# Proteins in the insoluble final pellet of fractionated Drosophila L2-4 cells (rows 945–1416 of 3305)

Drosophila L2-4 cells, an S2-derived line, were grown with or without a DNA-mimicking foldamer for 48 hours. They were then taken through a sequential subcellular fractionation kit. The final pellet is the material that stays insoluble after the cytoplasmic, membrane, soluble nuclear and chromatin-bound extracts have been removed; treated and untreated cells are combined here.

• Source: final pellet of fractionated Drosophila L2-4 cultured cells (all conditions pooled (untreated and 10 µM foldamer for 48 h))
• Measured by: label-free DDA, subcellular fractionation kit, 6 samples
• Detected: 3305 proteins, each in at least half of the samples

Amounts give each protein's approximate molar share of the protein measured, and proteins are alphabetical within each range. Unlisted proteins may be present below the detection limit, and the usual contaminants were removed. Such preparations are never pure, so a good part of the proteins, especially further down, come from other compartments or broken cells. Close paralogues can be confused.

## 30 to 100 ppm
Asparagine--tRNA ligase (Aats-asn); Lysine--tRNA ligase (Aats-lys); Threonyl-tRNA synthetase (Aats-thr); Tryptophanyl-tRNA synthetase (Aats-trp); Tyrosine--tRNA ligase (Aats-tyr); ATP binding cassette subfamily B member 7, isoform B (ABCB7); Abelson interacting protein, isoform C (Abi); Acetyl-CoA carboxylase (ACC); Actin-42A (Act42A); Protein argonaute-2 (AGO2); Probable aminoacyl tRNA synthase complex-interacting multifunctional protein 2 (AIMP2); Aladin (Aladin); COP9 signalosome complex subunit 2 (alien); ALG-2 interacting protein X (ALiX); Carboxylic ester hydrolase (alpha-Est7); Alpha-mannosidase 2 (alpha-Man-IIa); Alpha-soluble NSF attachment protein (alphaSnap); Ankyrin repeat and LEM domain-containing protein 2 homolog (Ankle2); IP13529p (anon-21Cb); 60S ribosome subunit biogenesis protein NIP7 homolog (anon-WO0118547.410); Activator of SUMO 1 (Aos1); AP complex subunit beta (AP-1-2beta); ADP ribosylation factor 4 (Arf4); ADP-ribosylation factor GTPase activating protein 3, isoform E (ArfGAP3); Arginine and glutamate-rich protein 1 (Arglu1); ADP-ribosylation factor-like protein 8 (Arl8); Actin-related protein 1 (Arp1); Actin-related protein 3 (Arp3).
Actin-related protein 2/3 complex subunit 2 (Arpc2); Actin-related protein 2/3 complex subunit 3 (Arpc3A); Arginine methyltransferase 3, isoform A (Art3); Arouser, isoform C (aru); Protein asteroid (ast); Autophagy-related 8a, isoform A (Atg8a); Atlastin (atl); ATP synthase subunit (ATPsynG); Nucleosomal histone kinase 1 (ball); Brahma-associated protein of 60 kDa (Bap60); Condensin complex subunit 2 (barr); Pre-mRNA-splicing factor SPF27 (BCAS2); LP07417p (BcDNA:LP07417); Uncharacterized protein, isoform B (BEST:LD19244); Blocked early in transport 1, isoform A (Bet1); LDLR chaperone boca (boca); Brother of ihog, isoform B (boi); Small ribosomal subunit protein uS15m (bonsai); ATP-dependent helicase brm (brm); U5 small nuclear ribonucleoprotein 200 kDa helicase (Brr2); Puff-specific protein Bx42 (Bx42); Protein CWC15 homolog (c12.1); Glycoprotein-N-acetylgalactosamine 3-beta-galactosyltransferase 1 (C1GalTA); Catalase (Cat); Holocytochrome c-type synthase (Cchl); Pre-mRNA-processing factor 17 (CDC40); RH47216p (CG10220); Terminal ADP-ribose protein glycohydrolase 2, isoform C (CG10517).
FI21747p1 (CG10551); Protein odr-4 homolog (CG10616); Uncharacterized protein, isoform D (CG11076-RA); Probable dimethyladenosine transferase (CG11837); UPF0488 protein CG14286 (CG14286); Uncharacterized protein, isoform C (CG15187); Pre-mRNA-splicing factor 38 (CG1622-RA); c-Myc-binding protein homolog (CG17202); Acyl-coenzyme A oxidase (CG17544-RA); Coiled-coil domain-containing protein 47 (CG17593-RA); Putative SERF-like protein (CG17931); eEF1A lysine and N-terminal methyltransferase homolog (CG2614); Probable RNA-binding protein EIF1AD (CG31957); Glycerol-3-phosphate acyltransferase 4, isoform E (CG3209-RA); Zinc finger protein 593 homolog (CG3224); NFU1 iron-sulfur cluster scaffold homolog, mitochondrial (CG32500); RE23139p1 (CG32920); RE21371p (CG3884); Uncharacterized protein, isoform D (CG4829-RA); Ubiquitin thioesterase otubain-like (CG4968); Zinc finger protein-like 1 homolog (CG5382); Protein YIF1 (CG5484-RB); Gastrulation defective protein 1 homolog (CG5543); Interleukin enhancer-binding factor 2 homolog (CG5641); LD47413p (CG6316); Tetratricopeptide repeat protein 14 homolog (CG6621); Uncharacterized protein CG7065 (CG7065); Putative fatty acyl-CoA reductase CG8306 (CG8306).
Zinc finger CCCH domain-containing protein 15 homolog (CG8635); Nucleolar MIF4G domain-containing protein 1 homolog (CG9004); CWF19-like protein 2 homolog (CG9213); Zinc finger matrin-type protein CG9776 (CG9776); CLIP-associating protein (chb); DNA polymerase epsilon subunit 3 (Chrac-14); Ciboulot, isoform A (cib); Casein kinase I isoform alpha (CkIalpha); Claspin (Claspin); Restin homolog (CLIP-190); Titin (clone); Protein clueless (clu); Coilin (coil); Collagen alpha-1(IV) chain (Col4a1); Congested-like trachea protein (colt); REST corepressor (CoRest); 39S ribosomal protein L59, mitochondrial (CRIF); Protein crooked neck (crn); Activator protein 4 (crp); COP9 signalosome subunit 5, isoform B (CSN5); Cathepsin F (CtsF); Cwc25 (Cwc25); D19B (D19B); Dodecenoyl-CoA delta-isomerase (Dci); Dehydrogenase/reductase 4 (Dhrs4); LD37169p (dHspB8); ATP-dependent RNA helicase DHX15 homolog (Dhx15); Discs large 5, isoform A (Dlg5).
GH04973p (Dmel\CG10194); GH12023p (Dmel\CG10286); GM16226p (Dmel\CG10343); DnaJ homolog subfamily C member 2 (Dmel\CG10565); LD44267p (Dmel\CG1105); Uncharacterized protein, isoform A (Dmel\CG11180); Carbonyl reductase, isoform A (Dmel\CG11200); RE53401p (Dmel\CG1142); GH08125p (Dmel\CG11808); GH15213p (Dmel\CG12065); LD10780p (Dmel\CG12325); RE18169p (Dmel\CG12576); GH07444p (Dmel\CG1309); GH22341p (Dmel\CG13603); LD43819p (Dmel\CG1416); GEO04055p1 (Dmel\CG15012); RE01453p (Dmel\CG15211); GEO11163p1 (Dmel\CG15432); FI16623p1 (Dmel\CG15653); LD04844p (Dmel\CG1572); Branched-chain-amino-acid aminotransferase (Dmel\CG1673); LD36945p (Dmel\CG16812); RE68879p (Dmel\CG17168); LD14179p (Dmel\CG17249); RE41154p1 (Dmel\CG17508); SD04017p (Dmel\CG1902); LP07727p (Dmel\CG2063); RH72958p (Dmel\CG2076).
LD41718p (Dmel\CG2260); RNA-binding protein NOB1 (Dmel\CG2972); RH07106p (Dmel\CG3061); LD24355p (Dmel\CG3163); IP15859p (Dmel\CG33170); RRM domain-containing protein (Dmel\CG3335); RE59279p (Dmel\CG3448); Uncharacterized protein, isoform A (Dmel\CG3735); Uncharacterized protein (Dmel\CG3909); Regulatory protein zeste (Dmel\CG3995); GH19557p (Dmel\CG42371); 116 kDa U5 small nuclear ribonucleoprotein component (Dmel\CG4849); FI08802p (Dmel\CG5515); LD23561p (Dmel\CG5854); GEO08385p1 (Dmel\CG5934); AT06125p (Dmel\CG6195); RE11167p (Dmel\CG6686); LD28817p (Dmel\CG6962); LD21269p (Dmel\CG7182); RE67794p (Dmel\CG7246); Sugar transporter SWEET (Dmel\CG7272); DDB1- and CUL4-associated factor 13 (Dmel\CG7275); LD38375p (Dmel\CG7728); RE36966p (Dmel\CG7739); FI02011p (Dmel\CG7800); 2-oxoisovalerate dehydrogenase subunit alpha (Dmel\CG8199); LD38910p (Dmel\CG8441); Poly(A) binding protein interacting protein 1, isoform E (Dmel\CG8963).
Mitochondrial pyruvate carrier (Dmel\CG9399); Coiled-coil domain-containing protein 43 (Dmel\CG9586); Uncharacterized protein, isoform D (Dmel\CG9636); Uncharacterized protein, isoform B (Dmel\CG9641); WD repeat-containing protein 55 homolog (Dmel\CG9799); RNA helicase (DmRH5); Serine/threonine-protein kinase Doa (Doa); High mobility group protein DSP1 (Dsp1); Nucleosome-remodeling factor subunit NURF301 (E(bx)); Chromatin modification-related protein MEAF6 (Eaf6); F-box-like/WD repeat-containing protein ebi (ebi); Ech1; Uncharacterized protein, isoform A (EG:22E5.5); GH10944p (EG:22E5.7); EG:BACR19J1.2 protein (EG:BACR19J1.2); Eukaryotic translation initiation factor 2B subunit gamma (eIF2B-gamma); Exportin-1 (emb); Protein enabled (ena); Endophilin B, isoform C (EndoB); Coatomer subunit epsilon (epsilonCOP); Endoplasmic reticulum protein 44, isoform C (ERp44); Electron transfer flavoprotein-ubiquinone oxidoreductase (Etf-QO); Fatty acid synthase 1, isoform A (FASN1); Fatty acid transport protein 1, isoform A (Fatp); Uncharacterized protein, isoform A (FCHo2); Alcohol dehydrogenase class-3 (Fdh); Ferritin heavy chain (Fer1HCH); Serine/threonine-protein phosphatase 4 regulatory subunit 3 (flfl).
Formin-like protein (Frl); Importin subunit beta (Fs(2)Ket); AP-3 complex subunit delta (g); Coatomer subunit gamma (gammaCOP); Protein 60A (gbb); Glutamate carrier 1, isoform A (GC1); Glucosidase II subunit alpha (GCS2alpha); Glutamate dehydrogenase, mitochondrial (Gdh); FI21235p1 (gi23171351); Gilgamesh, isoform C (gish); Probable glutamine--tRNA ligase (GlnRS); Golgi matrix protein 130 kD (GM130); Grasp65 (Grasp65); Glutamate synthase (NADH) (GS); Glutathione S-transferase D1 (GstD1); Protein HBS1 (HBS1); Host cell factor (Hcf); HEAT repeat-containing protein 1 homolog (Heatr1); Heterochromatin protein 1c (HP1c); FI16703p1 (HP4); Poly(A) polymerase (hrg); Hydroxysteroid dehydrogenase-like protein 2 (Hsdl2); Hat-trick, isoform D (htk); Methylosome subunit pICln (icln); Icarus, isoform A (ics); Isocitrate dehydrogenase (NAD(+)) 3 non-catalytic subunit gamma, isoform C (Idh3g); Integrin linked kinase, isoform A (Ilk); Protein I'm not dead yet (Indy).
Ribosome biogenesis protein NSA2 homolog (Ip259); GEO08928p1 (Irbp18); IST1 homolog (Ist1); Epoxide hydrolase (Jheh1); Epoxide hydrolase (Jheh2); Karl, isoform A (Karl); Kazachoc, isoform D (kcc); FI24801p1 (kis); Krueppel homolog 2 (Kr-h2); Kugelkern, isoform A (kuk); Probable ATP-dependent RNA helicase kurz (kz); Protein BUD31 homolog (l(1)10Bb); RNA cytidine acetyltransferase (l(1)G0020); FI12406p (l(2)05287); Lethal(2) giant larvae protein (l(2)gl); FI06463p (l(2)SH0834); Coiled-coil-helix-coiled-coil-helix domain containing 3 (l(3)03670); serine C-palmitoyltransferase (lace); Lysosome-associated membrane glycoprotein 5 (Lamp1); Ragulator complex protein LAMTOR4 homolog (Lamtor4); La-related protein Larp4B (Larp4B); GEO11246p1 (LD45253); Lariat debranching enzyme (ldbr); Mitochondrial proton/calcium exchanger protein (Letm1); Levy, isoform A (levy); Liquid facets, isoform G (lqf); Protein lava lamp (lva); Dorsal interacting protein 4 (lwr).
FI09619p (Mad1); Protein mago nashi (mago); Protein mahjong (mahj); Inner nuclear membrane protein Man1 (MAN1); Nucleolar protein 6 (Mat89Ba); Protein max (Max); Nuclear pore complex protein Nup88 (mbo); GM14617p (Mccc1); DNA replication licensing factor Mcm5 (Mcm5); Malignant T-cell-amplified sequence 1 homolog (MCTS1); ATP-dependent RNA helicase me31b (me31B); Mec2 (Mec2); Mediator of RNA polymerase II transcription subunit 30 (MED30); Mesoderm-expressed 2, isoform B (Mes2); Methionine--tRNA ligase, cytoplasmic (MetRS); Peroxisomal multifunctional enzyme type 2 (Mfe2); LD07342p (mip130); LD06557p (mip40); FI07208p (miple2); MAP kinase kinase 4, isoform A (Mkk4); Protein Mo25 (Mo25); Modifier of mdg4 (mod(mdg4)); Double-strand break repair protein (mre11); Large ribosomal subunit protein uL1m (mRpL1); Large ribosomal subunit protein uL13m (mRpL13); 39S ribosomal protein L15, mitochondrial (mRpL15); 39S ribosomal protein L16, mitochondrial (mRpL16); Large ribosomal subunit protein bL28m (mRpL28).
Mitochondrial ribosomal protein L3 (mRpL3); Large ribosomal subunit protein uL4m (mRpL4); Mitochondrial ribosomal protein L44 (mRpL44); Large ribosomal subunit protein uL29m (mRpL47); Mitochondrial ribosomal protein L53 (mRpL53); Large ribosomal subunit protein bL9m (mRpL9); Large ribosomal subunit protein mL66 (mRpS18A); Mitochondrial ribosomal protein S2 (mRpS2); Small ribosomal subunit protein mS29 (mRpS29); GH05406p (mRpS30); 28S ribosomal protein S31, mitochondrial (mRpS31); LD06441p (mRpS35); Mitochondrial ribosomal protein S5, isoform A (mRpS5); Mitochondrial ribosomal protein S9 (mRpS9); Protein mini spindles (msps); Serine/threonine-protein phosphatase PP2A (mts); LD33138p (Mtx2); Unconventional myosin ID (Myo31DF); Unconventional myosin IC (Myo61F); Periodic tryptophan protein 1 homolog (nclb); NADH dehydrogenase [ubiquinone] iron-sulfur protein 3, mitochondrial (ND-30); NADH dehydrogenase (Ubiquinone) 39 kDa subunit, isoform A (ND-39); Complex I-49kD (ND-49); NADH dehydrogenase [ubiquinone] 1 beta subcomplex subunit 8, mitochondrial (ND-ASHI); Complex I-B14 (ND-B14); NADH dehydrogenase [ubiquinone] 1 subunit C2 (ND-B14.5B); NADH dehydrogenase [ubiquinone] 1 alpha subcomplex subunit 12 (ND-B17.2); NADH dehydrogenase [ubiquinone] 1 beta subcomplex subunit 7 (ND-B18).
Nucleoporin Ndc1 (Ndc1); Nipped-B protein (Nipped-B); Not1, isoform D (Not1); Complex I-ESSS (NP15.6); tRNA (cytosine(34)-C(5))-methyltransferase (Nsun2); Nuclear pore complex protein Nup133 (Nup133); Nuclear pore complex protein Nup154 (Nup154); Nuclear pore protein (Nup93-2); Nuclear pore complex protein Nup98-Nup96 (Nup98-96); NTF2-related export protein (Nxt1); Opossum, isoform A (opm); Origin recognition complex subunit 2 (Orc2); Organic cation transporter protein (Orct); LD24308p (orion); Oxysterol-binding protein (Osbp); Electron transfer flavoprotein regulatory factor 1 homolog (osi); Bifunctional phosphoribosylaminoimidazole carboxylase/phosphoribosylaminoimidazole succinocarboxamide synthetase (Paics); LD29223p (par-6); GH23568p (parvin); Proliferating cell nuclear antigen (PCNA); GH27120p (Pef); Probable prefoldin subunit 6 (Pfdn6); Serine/threonine-protein phosphatase Pgam5, mitochondrial (Pgam5); LD43541p (Phf7); Phosphatidylinositol 4-kinase type 2 (Pi4KIIalpha); DNA damage-binding protein 1 (pic); GPI mannosyltransferase 3 (PIG-B); Phosphatidylserine decarboxylase proenzyme, mitochondrial (Pisd).
Calcium-transporting ATPase (PMCA); Pinin, isoform A (Pnn); Coronin (pod1); Serine/threonine-protein kinase polo (polo); DNA-directed RNA polymerases I and III subunit RPAC1 (Polr1C); DNA-directed RNA polymerases I and III subunit RPAC2 (Polr1D); LD14127p (Polr1E); DNA-directed RNA polymerase II subunit RPB7 (Polr2G); DNA-directed RNA polymerases I, II, and III subunit RPABC4 (Polr2K); Polybromo (polybromo); Protein Peter pan (ppan); Proteasome subunit alpha type-1 (Prosalpha6); Precursor RNA processing 3, isoform A (Prp3); Pre-mRNA-processing factor 31 (Prp31); Pre-mRNA-splicing factor 38 (Prp38); Pre-mRNA processing factor 8 (Prp8); RNA-binding protein Pasilla (ps); MICOS complex subunit MIC13 homolog QIL1 (QIL1); Ras-related protein Rab-14 (Rab14); FI07418p (Rab39); Small monomeric GTPase (Rab4); LD44762p (Rab8); LD40758p (Rassf); Regulator of chromosome condensation (Rcc1); Replication factor C subunit 3 (RfC3); GTP-binding protein Rheb homolog (Rheb); Rho GTPase-activating protein 92B (RhoGAP92B); Ras-like GTP-binding protein RhoL (RhoL).
Gem-associated protein 5 (rig); Serine/threonine-protein kinase RIO1 (RIOK1); mRNA cap guanine-N(7) methyltransferase (Rnmt); Ribonucleoside-diphosphate reductase large subunit (RnrL); Ribonucleoside-diphosphate reductase subunit M2 (RnrS); GEO08380p1 (RPA3); DNA-directed RNA polymerases I, II, and III subunit RPABC3 (Rpb8); 26S proteasome non-ATPase regulatory subunit 2 (Rpn1); 26S proteasome non-ATPase regulatory subunit 8 (Rpn12); GH11341p (Rpn5); 26S proteasome non-ATPase regulatory subunit 11 (Rpn6); Small ribosomal subunit protein eS21 (RpS21); 26S proteasome regulatory complex subunit p48A (Rpt3); LD29822p (Rrp7); Probable N-acetyltransferase san (san); Nuclear RNA export factor 1 (sbr); Secretory carrier-associated membrane protein (Scamp); RH49330p (Sccpdh2); Ubiquitin carboxyl-terminal hydrolase 36 (scny); Acetyl-CoA C-myristoyltransferase (ScpX); Anillin (scra); Phospholipid scramblase (scramb2); Secretory 31, isoform A (Sec31); Septin-1 (Septin1); Septin-2 (Septin2); Branchpoint-bridging protein (SF1); Splicing factor 3A subunit 1 (Sf3a1); Splicing factor 3B subunit 6 (Sf3b6).
Sideroflexin-2 (Sfxn2); Short stop, isoform H (shot); GEO01111p1 (SkpA); Proline dehydrogenase (slgA); Pre-mRNA-splicing factor Slu7 (Slu7); Structural maintenance of chromosomes protein (SMC2); Structural maintenance of chromosomes protein (SMC3); LD36341p (Smg5); GH08712p (Snr1); FI18122p1 (Snx1); Sorting nexin (Snx6); BM-40 (SPARC); Paraplegin, isoform A (Spg7); Protein spinster (spin); Serine palmitoyltransferase 1 (Spt-I); Transcription elongation factor SPT4 (spt4); Sulfide:quinone oxidoreductase, mitochondrial (Sqor); Box A-binding factor (srp); Signal recognition particle 19 kDa protein (Srp19); Serine/arginine repetitive matrix protein 1 (Srrm1); Serendipity locus protein delta (Sry-delta); non-specific serine/threonine protein kinase (sti); Stromal interaction molecule homolog (Stim); Guanine nucleotide exchange factor MSS4 homolog (strat); Su(Var)2-HP2, isoform A (Su(var)2-HP2); Kinesin-like protein subito (sub); Succinate--CoA ligase (Sucb); Surfeit locus protein 4 homolog (Surf4).
Cytoplasmic dynein 1 intermediate chain (sw); LD27581p (Syx13); Transport and Golgi organization protein 11 (Tango11); Serine/threonine-protein kinase Tao (Tao); GH16847p (Tbc1d8-9); Transcription initiation factor IIE subunit alpha (TfIIEalpha); Mitochondrial import inner membrane translocase subunit TIM14 (Tim14); RE03721p (Timm29); Tropomyosin 1, isoform Q (Tm1); Transmembrane 9 superfamily member (TM9SF2); Transmembrane 9 superfamily member (TM9SF3); Transmembrane protein 126 (Tmem126); Transmembrane protein 70 homolog, mitochondrial (Tmem70); DNA topoisomerase 1 (Top1); Transformer-2 sex-determining protein (tra2); Transcription activator GAGA (Trl); Twinfilin (twf); AT08565p (Txl); Probable U2 small nuclear ribonucleoprotein A' (U2A); SD09427p (U4-U6-60K); SUMO-activating enzyme subunit (Uba2); Nedd8-conjugating enzyme UbcE2M (UbcE2M); Ubiquilin-like protein (Ubqn); Ubiquitin carboxyl-terminal hydrolase (Uch-L5); GEO06356p1 (Uev1A); Unextended protein (uex); Ubiquitin-fold modifier 1 (Ufm1); UTP--glucose-1-phosphate uridylyltransferase (UGP).
GH15225p (Ulp1); Methionine aminopeptidase 2 (und); ubiquitinyl hydrolase 1 (Usp10); Ubiquitin carboxyl-terminal hydrolase 16/45 (Usp16-45); Vesicle-associated membrane protein 7 (Vamp7); LD20590p (vers); V-type proton ATPase subunit a (Vha100-1); V-type proton ATPase subunit F 1 (Vha14-1); V-type proton ATPase 16 kDa proteolipid subunit c (Vha16-1); Nucleolar protein 12 (vito); Viking, isoform A (vkg); GH14561p (Vps24); Vacuolar protein sorting-associated protein 28 homolog (Vps28); Charged multivesicular body protein 5 (Vps60); WW domain binding protein 2, isoform F (Wbp2); WD repeat-containing protein 82 (Wdr82); Protein will die slowly (wds); Dolichyl-phosphate beta-glucosyltransferase (wol); AT11343p (Wrb); DNA repair protein complementing XP-C cells homolog (Xpc); Protein YIPF (Yip1d1); U4/U6.U5 small nuclear ribonucleoprotein 27 kDa protein (ytr); PDZ and LIM domain protein Zasp (Zasp52); Zinc transporter ZIP13 homolog (Zip99C).